Title: Zinc finger protein 778 (ZNF778) in Homo sapiens [Q96MU6]

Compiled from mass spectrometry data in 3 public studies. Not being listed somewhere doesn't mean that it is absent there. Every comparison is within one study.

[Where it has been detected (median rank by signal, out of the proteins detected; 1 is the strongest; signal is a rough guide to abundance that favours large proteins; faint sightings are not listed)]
Merkel cell carcinoma xenograft tumor (Homo sapiens with Mus musculus)	rank 6900 of 11000 (1 study)

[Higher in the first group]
H9 human embryonic stem cells differentiating into induced neurons by NGN2 induction | day 12 vs day 0 of neuronal differentiation | 1.3× (n=2)
human KOLF2.1J iPSCs differentiated into neurons in culture | day 3 of neuronal differentiation vs undifferentiated iPSCs | 84× (n=5)